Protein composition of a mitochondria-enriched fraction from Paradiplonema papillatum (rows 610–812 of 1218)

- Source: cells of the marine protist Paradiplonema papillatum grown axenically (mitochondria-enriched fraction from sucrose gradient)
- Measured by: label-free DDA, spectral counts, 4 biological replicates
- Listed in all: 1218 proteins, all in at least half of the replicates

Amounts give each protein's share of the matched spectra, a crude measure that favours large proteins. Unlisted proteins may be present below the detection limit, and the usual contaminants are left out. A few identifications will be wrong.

| rank | gene or accession | protein | share (ppm) | detected in |
| --- | --- | --- | --- | --- |
| 610 | DIPPA_21804.mRNA.1 | Periplasmic beta-glucosidase | 390 | 4/4 |
| 611 | DIPPA_15641.mRNA.1 |  | 390 | 4/4 |
| 612 | DIPPA_12074.mRNA.1 | C-Myc-binding protein homolog | 390 | 4/4 |
| 613 | DIPPA_09894.mRNA.1 | Protein DlpA | 390 | 4/4 |
| 614 | TR84943__c4_g1_i1__m.17116 | #MITO 3 Cello,Mitoprot,HMMTOP #PFAM - #BLASTP_UNIREF90 - | 390 | 4/4 |
| 615 | DIPPA_13310.mRNA.1 | Fatty acid amide hydrolase 1 | 390 | 4/4 |
| 616 | DIPPA_27834.mRNA.1 |  | 390 | 4/4 |
| 617 | DIPPA_28518.mRNA.1 |  | 390 | 4/4 |
| 618 | DIPPA_16912.mRNA.1 |  | 390 | 4/4 |
| 619 | DIPPA_08929.mRNA.1 |  | 380 | 4/4 |
| 620 | DIPPA_31280.mRNA.1 | hypothetical protein | 380 | 4/4 |
| 621 | DIPPA_18919.mRNA.1 | hypothetical protein | 380 | 3/4 |
| 622 | DIPPA_33563.mRNA.1 | Isocitrate dehydrogenase 2 | 380 | 2/4 |
| 623 | DIPPA_23936.mRNA.1 | 60S ribosomal protein L38 | 380 | 4/4 |
| 624 | DIPPA_29202.mRNA.1 | succinate dehydrogenase subunit | 380 | 4/4 |
| 625 | DIPPA_26691.mRNA.1 |  | 380 | 4/4 |
| 626 | DIPPA_34541.mRNA.1 | hypothetical protein | 380 | 4/4 |
| 627 | DIPPA_02596.mRNA.1 |  | 370 | 4/4 |
| 628 | DIPPA_27061.mRNA.1 | Phosphate-binding protein PstS | 360 | 3/4 |
| 629 | DIPPA_32965.mRNA.1 | Polyadenylate-binding protein 2 | 360 | 3/4 |
| 630 | DIPPA_18015.mRNA.1 | Uncharacterized protein MT3508 | 360 | 4/4 |
| 631 | DIPPA_12745.mRNA.1 | 3-isopropylmalate dehydratase | 360 | 4/4 |
| 632 | DIPPA_23823.mRNA.1 |  | 360 | 4/4 |
| 633 | DIPPA_00151.mRNA.1 |  | 360 | 4/4 |
| 634 | DIPPA_00111.mRNA.1 | Probable inactive purple acid phosphatase 1 | 360 | 4/4 |
| 635 | DIPPA_31879.mRNA.1 | 60S ribosomal protein L7 | 360 | 3/4 |
| 636 | DIPPA_31259.mRNA.1 | ADP-ribosylation factor-like protein 8 | 360 | 4/4 |
| 637 | DIPPA_17995.mRNA.1 | Pectate trisaccharide-lyase | 360 | 4/4 |
| 638 | DIPPA_10861.mRNA.1 | hypothetical protein | 360 | 4/4 |
| 639 | DIPPA_28718.mRNA.1 | Caltractin | 360 | 4/4 |
| 640 | DIPPA_15346.mRNA.1 | hypothetical protein | 360 | 4/4 |
| 641 | DIPPA_18705.mRNA.1 | Ras-related protein RABB1c | 360 | 4/4 |
| 642 | DIPPA_21520.mRNA.1 | 60S ribosomal protein L25 | 360 | 4/4 |
| 643 | DIPPA_11297.mRNA.1 |  | 360 | 3/4 |
| 644 | DIPPA_01852.mRNA.1 |  | 360 | 4/4 |
| 645 | DIPPA_33120.mRNA.1 | Probable trans-2-enoyl-CoA reductase mitochondrial | 360 | 3/4 |
| 646 | DIPPA_01216.mRNA.1 |  | 360 | 3/4 |
| 647 | DIPPA_10407.mRNA.1 | hypothetical protein | 350 | 4/4 |
| 648 | DIPPA_24697.mRNA.1 |  | 350 | 4/4 |
| 649 | DIPPA_00523.mRNA.1 |  | 350 | 3/4 |
| 650 | DIPPA_23381.mRNA.1 | hypothetical protein | 350 | 4/4 |
| 651 | DIPPA_32974.mRNA.1 | Protein yop1 | 340 | 4/4 |
| 652 | DIPPA_09318.mRNA.1 | DNA ligase | 340 | 4/4 |
| 653 | DIPPA_35588.mRNA.1 | Heat shock 70 kDa protein, mitochondrial | 330 | 4/4 |
| 654 | DIPPA_07238.mRNA.1 |  | 330 | 4/4 |
| 655 | DIPPA_10886.mRNA.1 | Rhamnolipids biosynthesis 3-oxoacyl-[acyl-carrier-protein] reductase | 330 | 4/4 |
| 656 | DIPPA_10014.mRNA.1 |  | 330 | 4/4 |
| 657 | DIPPA_24602.mRNA.1 | Transmembrane emp24 domain-containing protein A | 330 | 4/4 |
| 658 | DIPPA_18909.mRNA.1 | DnaJ protein homolog 2 | 330 | 3/4 |
| 659 | DIPPA_24802.mRNA.1 | 60S ribosomal protein L11-1 | 330 | 4/4 |
| 660 | DIPPA_05837.mRNA.1 | hypothetical protein TM35_000312300 | 330 | 4/4 |
| 661 | DIPPA_08845.mRNA.1 |  | 320 | 3/4 |
| 662 | DIPPA_09167.mRNA.1 | Bax inhibitor 1 | 320 | 4/4 |
| 663 | DIPPA_16497.mRNA.1 |  | 320 | 4/4 |
| 664 | DIPPA_15389.mRNA.1 | 3-hydroxy-5-methyl-1-naphthoate 3-O-methyltransferase | 320 | 4/4 |
| 665 | DIPPA_21213.mRNA.1 | RNA-binding protein putative | 320 | 4/4 |
| 666 | DIPPA_07468.mRNA.1 | Thioredoxin domain-containing protein 12 OS_Homo sapiens GN_TXNDC12 PE_1 SV_1 | 320 | 3/4 |
| 667 | DIPPA_62623.mRNA.1 | Putative Acyl-CoA dehydrogenase | 320 | 4/4 |
| 668 | DIPPA_13253.mRNA.1 | hypothetical protein TM35_000016870 | 320 | 4/4 |
| 669 | DIPPA_10225.mRNA.1 | Sex-lethal homolog | 320 | 4/4 |
| 670 | DIPPA_28515.mRNA.1 | hypothetical protein | 320 | 3/4 |
| 671 | DIPPA_22397.mRNA.1 |  | 320 | 3/4 |
| 672 | DIPPA_35946.mRNA.1 | Mitochondrial phosphate carrier protein 3 mitochondrial | 320 | 4/4 |
| 673 | DIPPA_21673.mRNA.1 | hypothetical protein AMSG_11957 | 320 | 3/4 |
| 674 | DIPPA_21682.mRNA.1 | Transmembrane emp24 domain-containing protein bai | 320 | 3/4 |
| 675 | DIPPA_06681.mRNA.1 |  | 320 | 4/4 |
| 676 | DIPPA_03129.mRNA.1 | Monothiol glutaredoxin-5 mitochondrial | 320 | 3/4 |
| 677 | DIPPA_33024.mRNA.1 | hypothetical protein | 320 | 4/4 |
| 678 | DIPPA_30380.mRNA.1 | Bifunctional protein FolD | 320 | 3/4 |
| 679 | DIPPA_21420.mRNA.1 | V-type proton ATPase 16 kDa proteolipid subunit | 320 | 4/4 |
| 680 | DIPPA_34374.mRNA.1 | Histone H2B | 320 | 4/4 |
| 681 | DIPPA_34330.mRNA.1 | hypothetical protein | 320 | 4/4 |
| 682 | DIPPA_21956.mRNA.1 | hypothetical protein | 320 | 4/4 |
| 683 | DIPPA_01165.mRNA.1 | hypothetical protein | 300 | 4/4 |
| 684 | DIPPA_32260.mRNA.1 | hypothetical protein | 300 | 4/4 |
| 685 | DIPPA_08832.mRNA.1 | hypothetical protein | 300 | 4/4 |
| 686 | DIPPA_30212.mRNA.1 | Mitochondrial substrate carrier family protein ucpB | 300 | 4/4 |
| 687 | DIPPA_22991.mRNA.1 |  | 300 | 4/4 |
| 688 | DIPPA_06236.mRNA.1 | Protein SCP160 | 300 | 2/4 |
| 689 | DIPPA_32971.mRNA.1 | predicted protein | 300 | 4/4 |
| 690 | DIPPA_00785.mRNA.1 | threonine 3-dehydrogenase | 300 | 3/4 |
| 691 | DIPPA_05665.mRNA.1 | Peptidyl-prolyl cis-trans isomerase CYP40 | 300 | 3/4 |
| 692 | DIPPA_11654.mRNA.1 | ER membrane protein complex subunit 1 | 300 | 3/4 |
| 693 | DIPPA_11530.mRNA.1 | 60S ribosomal protein L8-1 | 300 | 3/4 |
| 694 | DIPPA_16555.mRNA.1 |  | 300 | 3/4 |
| 695 | DIPPA_24875.mRNA.1 | reticulon domain protein | 300 | 4/4 |
| 696 | DIPPA_13472.mRNA.1 | GILT-like protein C02D5.2 | 300 | 4/4 |
| 697 | DIPPA_21500.mRNA.1 | 60S acidic ribosomal protein P0-1 | 300 | 3/4 |
| 698 | DIPPA_30612.mRNA.1 |  | 300 | 3/4 |
| 699 | DIPPA_12232.mRNA.1 | hypothetical protein | 290 | 4/4 |
| 700 | DIPPA_16854.mRNA.1 |  | 290 | 4/4 |
| 701 | DIPPA_11638.mRNA.1 | hypothetical protein conserved | 290 | 4/4 |
| 702 | DIPPA_10370.mRNA.1 | Tyrosinase | 290 | 4/4 |
| 703 | DIPPA_12702.mRNA.1 | Alpha-xylosidase | 290 | 4/4 |
| 704 | DIPPA_04189.mRNA.1 | Protein SEY1 | 290 | 4/4 |
| 705 | DIPPA_18967.mRNA.1 | Probable mitochondrial 2-oxoglutarate/malate carrier protein | 290 | 4/4 |
| 706 | DIPPA_06740.mRNA.1 |  | 290 | 4/4 |
| 707 | DIPPA_26544.mRNA.1 |  | 290 | 3/4 |
| 708 | DIPPA_35345.mRNA.1 | flagellar protein essential for flagellar pocket biogenesis | 290 | 4/4 |
| 709 | DIPPA_31970.mRNA.1 | Phosphonopyruvate decarboxylase | 290 | 3/4 |
| 710 | DIPPA_13610.mRNA.1 |  | 290 | 4/4 |
| 711 | DIPPA_23906.mRNA.1 | Bifunctional nitrilase/nitrile hydratase NIT4A | 290 | 4/4 |
| 712 | DIPPA_06153.mRNA.1 | Pectin acetylesterase 3 | 290 | 4/4 |
| 713 | DIPPA_20496.mRNA.1 | Caffeoylshikimate esterase | 290 | 4/4 |
| 714 | DIPPA_27082.mRNA.1 | LAG1 longevity assurance homolog 2 | 290 | 4/4 |
| 715 | DIPPA_23626.mRNA.1 | Ras-related protein Rab-1A | 290 | 4/4 |
| 716 | DIPPA_18722.mRNA.1 |  | 290 | 3/4 |
| 717 | DIPPA_19477.mRNA.1 | cAMP-regulated D2 protein | 290 | 3/4 |
| 718 | DIPPA_07656.mRNA.1 | hypothetical protein ACA1_215700 | 290 | 4/4 |
| 719 | DIPPA_32874.mRNA.1 | Probable alpha-L-arabinofuranosidase B | 290 | 4/4 |
| 720 | DIPPA_09501.mRNA.1 | hypothetical protein | 290 | 4/4 |
| 721 | DIPPA_30071.mRNA.1 | Bifunctional purine biosynthesis protein ADE17 | 280 | 4/4 |
| 722 | DIPPA_26042.mRNA.1 | Ubiquinol-cytochrome-c reductase complex core protein I mitochondrial | 270 | 4/4 |
| 723 | DIPPA_20575.mRNA.1 | 2-oxoisovalerate dehydrogenase subunit beta mitochondrial | 270 | 4/4 |
| 724 | DIPPA_03970.mRNA.1 | 60S ribosomal protein L15 | 270 | 4/4 |
| 725 | DIPPA_03271.mRNA.1 |  | 270 | 4/4 |
| 726 | DIPPA_09000.mRNA.1 | L-lactate dehydrogenase | 270 | 4/4 |
| 727 | DIPPA_29852.mRNA.1 | Cilia- and flagella-associated protein 52 | 270 | 4/4 |
| 728 | DIPPA_25271.mRNA.1 | Phosphatidylinositol 4-phosphate 5-kinase 2 | 270 | 4/4 |
| 729 | DIPPA_14393.mRNA.1 | Alpha-N-acetylglucosaminidase | 270 | 4/4 |
| 730 | DIPPA_20627.mRNA.1 | Apoptosis inhibitor 5-like protein API5 | 260 | 3/4 |
| 731 | DIPPA_04587.mRNA.1 | Tripeptidyl-peptidase sed2 | 260 | 4/4 |
| 732 | DIPPA_14989.mRNA.1 | hypothetical protein | 260 | 3/4 |
| 733 | DIPPA_10826.mRNA.1 | 40S ribosomal protein S2-2 | 260 | 4/4 |
| 734 | DIPPA_01866.mRNA.1 |  | 260 | 4/4 |
| 735 | DIPPA_23344.mRNA.1 | putative cytochrome c oxidase subunit VI | 260 | 3/4 |
| 736 | DIPPA_09647.mRNA.1 | 60S ribosomal protein L28 | 260 | 3/4 |
| 737 | DIPPA_10860.mRNA.1 | Trans-2-enoyl-CoA reductase mitochondrial | 260 | 3/4 |
| 738 | DIPPA_18533.mRNA.1 | hypothetical protein | 260 | 4/4 |
| 739 | TR73163__c0_g1_i12__m.13276 | #MITO 3 Predotar,TargetP,Mitoprot #PFAM PF00171.17 Aldedh Aldehyde dehydrogenase family #BLASTP_UNIREF90 9e-26 PREDICTED: aldehyde dehydrogenase, mitochondrial | 260 | 4/4 |
| 740 | DIPPA_09156.mRNA.1 | Probable mitochondrial 2-oxodicarboxylate carrier | 260 | 4/4 |
| 741 | DIPPA_70187.mRNA.1 | hypothetical protein | 260 | 4/4 |
| 742 | DIPPA_32704.mRNA.1 | hypothetical protein | 260 | 3/4 |
| 743 | DIPPA_15290.mRNA.1 | Acyl-CoA dehydrogenase | 260 | 4/4 |
| 744 | DIPPA_65507.mRNA.1 | 10 kDa heat shock protein | 260 | 4/4 |
| 745 | DIPPA_70020.mRNA.1 | uS10 - 40S ribosomal protein S20 | 260 | 4/4 |
| 746 | DIPPA_14433.mRNA.1 | Ras-related protein Rab-5A | 260 | 4/4 |
| 747 | DIPPA_01683.mRNA.1 | Histone H2A.Z | 260 | 4/4 |
| 748 | DIPPA_19789.mRNA.1 | NADP-dependent 3-hydroxy acid dehydrogenase YdfG | 260 | 4/4 |
| 749 | DIPPA_20680.mRNA.1 | Aldehyde dehydrogenase | 260 | 4/4 |
| 750 | DIPPA_24589.mRNA.1 | 40S ribosomal protein S27 | 260 | 4/4 |
| 751 | DIPPA_27851.mRNA.1 |  | 260 | 4/4 |
| 752 | TR21715__c0_g1_i1__m.2369 |  | 260 | 3/4 |
| 753 | DIPPA_03556.mRNA.1 | hypothetical protein | 260 | 3/4 |
| 754 | DIPPA_13212.mRNA.1 | Elongation factor Ts | 260 | 4/4 |
| 755 | DIPPA_08754.mRNA.1 | Histidinol-phosphate aminotransferase | 260 | 4/4 |
| 756 | DIPPA_26684.mRNA.1 | 60S ribosomal protein L13 | 260 | 3/4 |
| 757 | DIPPA_08356.mRNA.1 |  | 260 | 4/4 |
| 758 | DIPPA_32963.mRNA.1 | hypothetical protein | 260 | 4/4 |
| 759 | DIPPA_34924.mRNA.1 | Fatty acid oxidation complex subunit alpha | 260 | 4/4 |
| 760 | DIPPA_15980.mRNA.1 | Isocitrate dehydrogenase | 260 | 3/4 |
| 761 | DIPPA_20030.mRNA.1 | hypothetical protein TM35_000042860 | 260 | 4/4 |
| 762 | DIPPA_20080.mRNA.1 | hypothetical protein | 260 | 4/4 |
| 763 | DIPPA_06160.mRNA.1 | Pectin acetylesterase 3 | 260 | 4/4 |
| 764 | DIPPA_22951.mRNA.1 | Mitochondrial import inner membrane translocase subunit TIM50 | 260 | 4/4 |
| 765 | DIPPA_02754.mRNA.1 | hypothetical protein | 260 | 4/4 |
| 766 | DIPPA_24015.mRNA.1 | hypothetical protein | 260 | 4/4 |
| 767 | DIPPA_14883.mRNA.1 | Beta-galactosidase 15 | 260 | 4/4 |
| 768 | DIPPA_13133.mRNA.1 |  | 260 | 4/4 |
| 769 | DIPPA_18431.mRNA.1 |  | 260 | 3/4 |
| 770 | DIPPA_02440.mRNA.1 |  | 240 | 4/4 |
| 771 | DIPPA_06574.mRNA.1 | 60S ribosomal protein L18a-2 | 240 | 4/4 |
| 772 | DIPPA_03618.mRNA.1 | Probable acrylyl-CoA reductase AcuI | 230 | 4/4 |
| 773 | DIPPA_20103.mRNA.1 | Glutathione S-transferase 1 isoform D | 230 | 4/4 |
| 774 | DIPPA_14244.mRNA.1 | Ras-related protein Rab-32A | 230 | 4/4 |
| 775 | DIPPA_21525.mRNA.1 | hypothetical protein | 230 | 4/4 |
| 776 | DIPPA_12519.mRNA.1 | 40S ribosomal protein S6 | 230 | 4/4 |
| 777 | DIPPA_20601.mRNA.1 | Cysteine proteinase B | 230 | 4/4 |
| 778 | DIPPA_06977.mRNA.1 | DExH-box ATP-dependent RNA helicase DExH18 mitochondrial | 230 | 4/4 |
| 779 | DIPPA_08586.mRNA.1 | WW domain-containing oxidoreductase | 230 | 3/4 |
| 780 | DIPPA_31237.mRNA.1 | hypothetical protein | 230 | 4/4 |
| 781 | DIPPA_26423.mRNA.1 | Inosine-5'-monophosphate dehydrogenase | 230 | 4/4 |
| 782 | DIPPA_06020.mRNA.1 |  | 230 | 4/4 |
| 783 | DIPPA_28328.mRNA.1 | hypothetical protein | 230 | 4/4 |
| 784 | DIPPA_32341.mRNA.1 | Delta-latroinsectotoxin-Lt1a | 230 | 3/4 |
| 785 | DIPPA_10966.mRNA.1 | hypothetical protein | 230 | 3/4 |
| 786 | DIPPA_29898.mRNA.1 | hypothetical protein | 230 | 4/4 |
| 787 | DIPPA_17893.mRNA.1 | Mitochondrial substrate carrier family protein X | 230 | 4/4 |
| 788 | DIPPA_35490.mRNA.1 |  | 230 | 3/4 |
| 789 | DIPPA_24773.mRNA.1 | ATP-dependent 6-phosphofructokinase 3 | 230 | 4/4 |
| 790 | DIPPA_11115.mRNA.1 | hypothetical protein | 230 | 4/4 |
| 791 | DIPPA_07733.mRNA.1 | Serine/threonine-protein phosphatase alpha-2 isoform | 230 | 3/4 |
| 792 | DIPPA_13695.mRNA.1 | RNA-binding protein sym-2 | 230 | 3/4 |
| 793 | DIPPA_20171.mRNA.1 | hypothetical protein | 230 | 3/4 |
| 794 | DIPPA_31927.mRNA.1 | hypothetical protein | 230 | 4/4 |
| 795 | DIPPA_02902.mRNA.1 |  | 230 | 4/4 |
| 796 | TR129754__c2_g2_i1__m.31164 | #MITO 1 HMMTOP #PFAM - #BLASTP_UNIREF90 7e-09 Uncharacterized protein | 230 | 4/4 |
| 797 | DIPPA_20881.mRNA.1 | hypothetical protein | 230 | 3/4 |
| 798 | TR32992__c0_g1_i1__m.3888 |  | 230 | 3/4 |
| 799 | DIPPA_06565.mRNA.2 |  | 230 | 4/4 |
| 800 | DIPPA_14085.mRNA.1 | hypothetical protein | 220 | 3/4 |
| 801 | DIPPA_07751.mRNA.1 | hypothetical protein DQ04_05981000 | 220 | 3/4 |
| 802 | DIPPA_14886.mRNA.1 | 2-oxoisovalerate dehydrogenase subunit alpha mitochondrial | 220 | 3/4 |
| 803 | DIPPA_22045.mRNA.1 |  | 220 | 4/4 |
| 804 | DIPPA_02809.mRNA.1 | Nicotinate-nucleotide pyrophosphorylase | 220 | 4/4 |
| 805 | DIPPA_12554.mRNA.1 | Mitochondrial-processing peptidase subunit alpha | 220 | 4/4 |
| 806 | DIPPA_29611.mRNA.1 | flagellar protein essential for flagellar pocket biogenesis | 220 | 4/4 |
| 807 | DIPPA_03130.mRNA.1 |  | 220 | 4/4 |
| 808 | DIPPA_14309.mRNA.1 | Pyrroline-5-carboxylate reductase | 210 | 4/4 |
| 809 | DIPPA_09337.mRNA.1 | hypothetical protein | 200 | 3/4 |
| 810 | DIPPA_16742.mRNA.1 | hypothetical protein | 200 | 4/4 |
| 811 | DIPPA_12744.mRNA.1 | hypothetical protein | 200 | 3/4 |
| 812 | DIPPA_34858.mRNA.1 | hypothetical protein | 200 | 3/4 |